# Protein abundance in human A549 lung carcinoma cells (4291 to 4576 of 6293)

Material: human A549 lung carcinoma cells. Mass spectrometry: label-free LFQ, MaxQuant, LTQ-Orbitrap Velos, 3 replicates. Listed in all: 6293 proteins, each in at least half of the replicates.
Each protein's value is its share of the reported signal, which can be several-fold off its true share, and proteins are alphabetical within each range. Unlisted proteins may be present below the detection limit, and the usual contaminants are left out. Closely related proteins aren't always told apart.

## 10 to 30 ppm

| gene | description |
| --- | --- |
| ACP2 | Lysosomal acid phosphatase |
| AFG2B | ATPase family gene 2 protein homolog B |
| APAF1 | Apoptotic protease-activating factor 1 |
| AVL9 | Late secretory pathway protein AVL9 homolog |
| B4DXB9 | cDNA FLJ58300, highly similar to Seryl-tRNA synthetase, mitochondrial (EC 6.1.1.11) |
| BCR | Breakpoint cluster region protein |
| BNIP2 | BCL2/adenovirus E1B 19 kDa protein-interacting protein 2 |
| CA8 | Carbonic anhydrase-related protein |
| CCDC90B | Coiled-coil domain-containing protein 90B, mitochondrial |
| CD63 | CD63 antigen |
| CDKN2AIP | CDKN2A-interacting protein |
| CHAC2 | Glutathione-specific gamma-glutamylcyclotransferase 2 |
| CHM | Rab proteins geranylgeranyltransferase component A 1 |
| CHPF | Chondroitin sulfate synthase 2 |
| CNOT10 | CCR4-NOT transcription complex subunit 10 |
| COQ9 | Ubiquinone biosynthesis protein COQ9, mitochondrial |
| CRELD2 | Protein disulfide isomerase CRELD2 |
| CSNK1G3 | Casein kinase I isoform gamma-3 |
| CYB5R4 | Cytochrome b5 reductase 4 |
| DDI2 | Protein DDI1 homolog 2 |
| DPYSL4 | Dihydropyrimidinase-related protein 4 |
| DUSP23 | Dual specificity protein phosphatase 23 |
| ETFDH | Electron transfer flavoprotein-ubiquinone oxidoreductase, mitochondrial |
| FRA10AC1 | Protein FRA10AC1 |
| GEMIN2 | Gem-associated protein 2 |
| GEN1 | Flap endonuclease GEN homolog 1 |
| GLMN | Glomulin |
| GOLM2 | Protein GOLM2 |
| GON7 | EKC/KEOPS complex subunit GON7 |
| GPD1L | Glycerol-3-phosphate dehydrogenase 1-like protein |
| GPX4 | Phospholipid hydroperoxide glutathione peroxidase GPX4 |
| GRB10 | Growth factor receptor-bound protein 10 |
| GTF2H1 | General transcription factor IIH subunit 1 |
| GUF1 | Translation factor GUF1, mitochondrial |
| HAUS1 | HAUS augmin-like complex subunit 1 |
| HAUS3 | HAUS augmin-like complex subunit 3 |
| HDDC3 | Guanosine-3',5'-bis(diphosphate) 3'-pyrophosphohydrolase MESH1 |
| HEBP2 | Heme-binding protein 2 |
| ICMT | Protein-S-isoprenylcysteine O-methyltransferase |
| IFT74 | Intraflagellar transport protein 74 homolog |
| INO80C | INO80 complex subunit C |
| INTS2 | Integrator complex subunit 2 |
| INTS6 | Integrator complex subunit 6 |
| INTS8 | Integrator complex subunit 8 |
| IRF2BPL | Probable E3 ubiquitin-protein ligase IRF2BPL |
| ISY1 | Pre-mRNA-splicing factor ISY1 homolog |
| ITM2B | Integral membrane protein 2B |
| KIF20B | Kinesin-like protein KIF20B |
| LAMTOR2 | Ragulator complex protein LAMTOR2 |
| LDAH | Lipid droplet-associated hydrolase |
| LIG4 | DNA ligase 4 |
| LLGL2 | LLGL scribble cell polarity complex component 2 |
| LPGAT1 | Acyl-CoA:lysophosphatidylglycerol acyltransferase 1 |
| LSM3 | U6 snRNA-associated Sm-like protein LSm3 |
| MADD | MAP kinase-activating death domain protein |
| MALSU1 | Mitochondrial assembly of ribosomal large subunit protein 1 |
| MAPKAPK3 | MAP kinase-activated protein kinase 3 |
| MARCKSL1 | MARCKS-related protein |
| MBD2 | Methyl-CpG-binding domain protein 2 |
| METTL5 | rRNA N(6)-adenosine-methyltransferase METTL5 |
| MGRN1 | E3 ubiquitin-protein ligase MGRN1 |
| Mgu | Uroporphyrinogen-III synthase |
| MICALL2 | MICAL-like protein 2 |
| MIEN1 | Migration and invasion enhancer 1 |
| MRM3 | rRNA methyltransferase 3, mitochondrial |
| MRPS11 | Small ribosomal subunit protein uS11m |
| MTF2 | Metal-response element-binding transcription factor 2 |
| MTMR12 | Myotubularin-related protein 12 |
| NBEAL1 | Neurobeachin-like protein 1 |
| NDUFA2 | NADH dehydrogenase [ubiquinone] 1 alpha subcomplex subunit 2 |
| NDUFAF3 | NADH dehydrogenase [ubiquinone] 1 alpha subcomplex assembly factor 3 |
| NT5E | 5'-nucleotidase |
| NTMT1 | N-terminal Xaa-Pro-Lys N-methyltransferase 1 |
| NUDT3 | Diphosphoinositol polyphosphate phosphohydrolase 1 |
| PATJ | InaD-like protein |
| PAXIP1 | PAX-interacting protein 1 |
| PDK3 | [Pyruvate dehydrogenase (acetyl-transferring)] kinase isozyme 3, mitochondrial |
| PEX11B | Peroxisomal membrane protein 11B |
| PIGU | GPI-anchor transamidase component PIGU |
| PIP4P1 | Type 1 phosphatidylinositol 4,5-bisphosphate 4-phosphatase |
| PKP2 | Plakophilin-2 |
| POLR3E | DNA-directed RNA polymerase III subunit RPC5 |
| POMP | Proteasome maturation protein |
| PPP2R5A | Serine/threonine-protein phosphatase 2A 56 kDa regulatory subunit alpha isoform |
| PPP4R3B | Serine/threonine-protein phosphatase 4 regulatory subunit 3B |
| PRCP | Lysosomal Pro-X carboxypeptidase |
| PRMT7 | Protein arginine N-methyltransferase 7 |
| PTGFRN | Prostaglandin F2 receptor negative regulator |
| QTRT1 | Queuine tRNA-ribosyltransferase catalytic subunit 1 |
| RAB22A | Ras-related protein Rab-22A |
| RAB23 | Ras-related protein Rab-23 |
| RALBP1 | RalA-binding protein 1 |
| RCOR3 | REST corepressor 3 |
| RIMOC1 | RAB7A-interacting MON1-CCZ1 complex subunit 1 |
| RNASEH2B | Ribonuclease H2 subunit B |
| RPS19BP1 | Active regulator of SIRT1 |
| RPS6KB1 | Ribosomal protein S6 kinase beta-1 |
| RREB1 | Ras-responsive element-binding protein 1 |
| SGTB | Small glutamine-rich tetratricopeptide repeat-containing protein beta |
| SHKBP1 | SH3KBP1-binding protein 1 |
| SIAE | Sialate O-acetylesterase |
| SLC12A9 | Solute carrier family 12 member 9 |
| SLC25A10 | Mitochondrial dicarboxylate carrier |
| SMN1 | Survival motor neuron protein |
| SPDL1 | Protein Spindly |
| STRIP1 | Striatin-interacting protein 1 |
| SYNJ2 | Synaptojanin-2 |
| TADA3 | Transcriptional adapter 3 |
| TMEM161A | Transmembrane protein 161A |
| TMEM65 | Transmembrane protein 65 |
| TRUB2 | Pseudouridylate synthase TRUB2, mitochondrial |
| TSEN2 | tRNA-splicing endonuclease subunit Sen2 |
| UAP1L1 | UDP-N-acetylhexosamine pyrophosphorylase-like protein 1 |
| UBAP1 | Ubiquitin-associated protein 1 |
| UBASH3B | Ubiquitin-associated and SH3 domain-containing protein B |
| UBE2Q1 | Ubiquitin-conjugating enzyme E2 Q1 |
| UBL7 | Ubiquitin-like protein 7 |
| USP16 | Ubiquitin carboxyl-terminal hydrolase 16 |
| USP22 | Ubiquitin carboxyl-terminal hydrolase 22 |
| USP4 | Ubiquitin carboxyl-terminal hydrolase 4 |
| VAMP8 | Vesicle-associated membrane protein 8 |
| VRK3 | Serine/threonine-protein kinase VRK3 |
| WASHC1/WASH3P | WASH complex subunit 1 |
| ZC3H7B | Zinc finger CCCH domain-containing protein 7B |
| ZDHHC13 | Palmitoyltransferase ZDHHC13 |
| ZNF830 | Zinc finger protein 830 |

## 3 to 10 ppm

| gene | protein name |
| --- | --- |
| ABCB8 | Mitochondrial potassium channel ATP-binding subunit |
| ADAM17 | Disintegrin and metalloproteinase domain-containing protein 17 |
| AGMAT | Guanidino acid hydrolase, mitochondrial |
| AGPAT3 | 1-acyl-sn-glycerol-3-phosphate acyltransferase gamma |
| AGTRAP | Type-1 angiotensin II receptor-associated protein |
| AKTIP | AKT-interacting protein |
| ANKRD50 | Ankyrin repeat domain-containing protein 50 |
| ARMC6 | Armadillo repeat-containing protein 6 |
| ARMCX3 | Armadillo repeat-containing X-linked protein 3 |
| ARRB2 | Beta-arrestin-2 |
| ATP2C1 | Calcium-transporting ATPase type 2C member 1 |
| ATP6V1F | V-type proton ATPase subunit F |
| BIN3 | Bridging integrator 3 |
| BTG3 | Protein BTG3 |
| C9JDZ1 |  |
| CAMSAP3 | Calmodulin-regulated spectrin-associated protein 3 |
| CDC42EP1 | Cdc42 effector protein 1 |
| CDCA3 | Cell division cycle-associated protein 3 |
| CENPB | Major centromere autoantigen B |
| CEP131 | Centrosomal protein of 131 kDa |
| CEP350 | Centrosome-associated protein 350 |
| CHCHD4 | Mitochondrial intermembrane space import and assembly protein 40 |
| CHML | Rab proteins geranylgeranyltransferase component A 2 |
| CLDN1 | Claudin-1 |
| CLNS1A | Methylosome subunit pICln |
| CORO7 | Coronin-7 |
| CROCC | Rootletin |
| CRYZL1 | Quinone oxidoreductase-like protein 1 |
| DCAF11 | DDB1- and CUL4-associated factor 11 |
| DDA1 | DET1- and DDB1-associated protein 1 |
| DEGS1 | Sphingolipid delta(4)-desaturase DES1 |
| DIPK2A | Divergent protein kinase domain 2A |
| DNAJC1 | DnaJ homolog subfamily C member 1 |
| DPP7 | Dipeptidyl peptidase 2 |
| DYNC2H1 | Cytoplasmic dynein 2 heavy chain 1 |
| EDRF1 | Erythroid differentiation-related factor 1 |
| ELL2 | RNA polymerase II elongation factor ELL2 |
| ELP5 | Elongator complex protein 5 |
| ENDOG | Endonuclease G, mitochondrial |
| ENTPD5 | Nucleoside diphosphate phosphatase ENTPD5 |
| ENTPD6 | Ectonucleoside triphosphate diphosphohydrolase 6 |
| EPHB4 | Ephrin type-B receptor 4 |
| ERCC6 | DNA excision repair protein ERCC-6 |
| ERF | ETS domain-containing transcription factor ERF |
| FAM120C | Constitutive coactivator of PPAR-gamma-like protein 2 |
| FAM169A | Soluble lamin-associated protein of 75 kDa |
| FBXO30 | F-box only protein 30 |
| FN3KRP | Ketosamine-3-kinase |
| GEMIN8 | Gem-associated protein 8 |
| GLE1 | mRNA export factor GLE1 |
| GLT8D1 | Glycosyltransferase 8 domain-containing protein 1 |
| GMPR2 | GMP reductase 2 |
| GSE1 | Genetic suppressor element 1 |
| HACL1 | 2-hydroxyacyl-CoA lyase 1 |
| HAUS2 | HAUS augmin-like complex subunit 2 |
| HELZ | Probable helicase with zinc finger domain |
| IMPACT | Protein IMPACT |
| INPP5K | Inositol polyphosphate 5-phosphatase K |
| INTS7 | Integrator complex subunit 7 |
| IRGQ | Immunity-related GTPase family Q protein |
| ISYNA1 | Inositol-3-phosphate synthase 1 |
| KDM5A | Lysine-specific demethylase 5A |
| KNL1 | Outer kinetochore KNL1 complex subunit KNL1 |
| LGALS8 | Galectin-8 |
| LLPH | Protein LLP homolog |
| LRRC1 | Leucine-rich repeat-containing protein 1 |
| LSM5 | U6 snRNA-associated Sm-like protein LSm5 |
| LZIC | Protein LZIC |
| MAPK3 | Mitogen-activated protein kinase 3 |
| MARS2 | Methionine--tRNA ligase, mitochondrial |
| MEN1 | Menin |
| MID1IP1 | Mid1-interacting protein 1 |
| MLST8 | Target of rapamycin complex subunit LST8 |
| MOCS3 | Adenylyltransferase and sulfurtransferase MOCS3 |
| MRPL27 | Large ribosomal subunit protein bL27m |
| MT-CO1 | Cytochrome c oxidase subunit 1 |
| MTFR1 | Mitochondrial fission regulator 1 |
| MTG1 | Mitochondrial ribosome-associated GTPase 1 |
| MUL1 | Mitochondrial ubiquitin ligase activator of NFKB 1 |
| NDE1 | Nuclear distribution protein nudE homolog 1 |
| NDRG2 | Protein NDRG2 |
| NDUFA3 | NADH dehydrogenase [ubiquinone] 1 alpha subcomplex subunit 3 |
| NEPRO | Nucleolus and neural progenitor protein |
| NEXN | Nexilin |
| NLRX1 | NLR family member X1 |
| NME3 | Nucleoside diphosphate kinase 3 |
| NSMAF | Protein FAN |
| NTHL1 | Endonuclease III-like protein 1 |
| OFD1 | Centriole and centriolar satellite protein OFD1 |
| OMA1 | Metalloendopeptidase OMA1, mitochondrial |
| PAK4 | Serine/threonine-protein kinase PAK 4 |
| PAXBP1 | PAX3- and PAX7-binding protein 1 |
| PEX19 | Peroxisomal biogenesis factor 19 |
| PIAS1 | E3 SUMO-protein ligase PIAS1 |
| PM20D2 | Xaa-Arg dipeptidase |
| PNKD | Probable thioesterase PNKD |
| POLR2J/POLR2J2/POLR2J3 | DNA-directed RNA polymerase II subunit RPB11-a |
| POLR2L | DNA-directed RNA polymerases I, II, and III subunit RPABC5 |
| PPIC | Peptidyl-prolyl cis-trans isomerase C |
| PPP1R9B | Neurabin-2 |
| PPP6R2 | Serine/threonine-protein phosphatase 6 regulatory subunit 2 |
| PRUNE1 | Exopolyphosphatase PRUNE1 |
| PRUNE2 | Protein prune homolog 2 |
| PTGR2 | Prostaglandin reductase 2 |
| PTGR3 | Prostaglandin reductase 3 |
| PTPRA | Receptor-type tyrosine-protein phosphatase alpha |
| PTPRS | Receptor-type tyrosine-protein phosphatase S |
| RALGAPB | Ral GTPase-activating protein subunit beta |
| RB1CC1 | RB1-inducible coiled-coil protein 1 |
| RBM15B | Putative RNA-binding protein 15B |
| RDH13 | Retinol dehydrogenase 13 |
| REEP3 | Receptor expression-enhancing protein 3 |
| RPS6KA4 | Ribosomal protein S6 kinase alpha-4 |
| RSRC2 | Arginine/serine-rich coiled-coil protein 2 |
| RWDD4 | RWD domain-containing protein 4 |
| SCO1 | Protein SCO1 homolog, mitochondrial |
| SCPEP1 | Retinoid-inducible serine carboxypeptidase |
| SETD2 | Histone-lysine N-methyltransferase SETD2 |
| SIRT3 | NAD-dependent protein deacetylase sirtuin-3, mitochondrial |
| SLC25A40 | Mitochondrial glutathione transporter SLC25A40 |
| SLC39A6 | Zinc transporter ZIP6 |
| SLC7A1 | High affinity cationic amino acid transporter 1 |
| SMG9 | Nonsense-mediated mRNA decay factor SMG9 |
| SMYD3 | Histone-lysine N-methyltransferase SMYD3 |
| SMYD5 | Protein-lysine N-trimethyltransferase SMYD5 |
| SPAST | Spastin |
| STEAP3 | Metalloreductase STEAP3 |
| SUFU | Suppressor of fused homolog |
| TAF2 | Transcription initiation factor TFIID subunit 2 |
| TAF5L | TAF5-like RNA polymerase II p300/CBP-associated factor-associated factor 65 kDa subunit 5L |
| TARBP1 | tRNA (guanosine(18)-2'-O)-methyltransferase TARBP1 |
| TCHP | Trichoplein keratin filament-binding protein |
| THOC7 | THO complex subunit 7 |
| THTPA | Thiamine-triphosphatase |
| TMEM167A | Protein kish-A |
| TMEM168 | Transmembrane protein 168 |
| TNFRSF10A | Tumor necrosis factor receptor superfamily member 10A |
| TNFRSF10B | Tumor necrosis factor receptor superfamily member 10B |
| TNRC6B | Trinucleotide repeat-containing gene 6B protein |
| TOM1L2 | TOM1-like protein 2 |
| TOX4 | TOX high mobility group box family member 4 |
| TRAFD1 | TRAF-type zinc finger domain-containing protein 1 |
| TRMT2A | tRNA (uracil-5-)-methyltransferase homolog A |
| TSEN34 | tRNA-splicing endonuclease subunit Sen34 |
| TTC28 | Tetratricopeptide repeat protein 28 |
| TTC5 | Tetratricopeptide repeat protein 5 |
| TTK | Dual specificity protein kinase TTK |
| TUSC3 | Dolichyl-diphosphooligosaccharide--protein glycosyltransferase subunit TUSC3 |
| TUT7 | Terminal uridylyltransferase 7 |
| USP1 | Ubiquitin carboxyl-terminal hydrolase 1 |
| USP3 | Ubiquitin carboxyl-terminal hydrolase 3 |
| USP32 | Ubiquitin carboxyl-terminal hydrolase 32 |
| USP36 | Ubiquitin carboxyl-terminal hydrolase 36 |
| USP40 | Ubiquitin carboxyl-terminal hydrolase 40 |
| USP54 | Ubiquitin carboxyl-terminal hydrolase 54 |
| VPS37C | Vacuolar protein sorting-associated protein 37C |
| VTI1B | Vesicle transport through interaction with t-SNAREs homolog 1B |
| WBP4 | WW domain-binding protein 4 |
| ZMYM2 | Zinc finger MYM-type protein 2 |
| ZNF800 | Zinc finger protein 800 |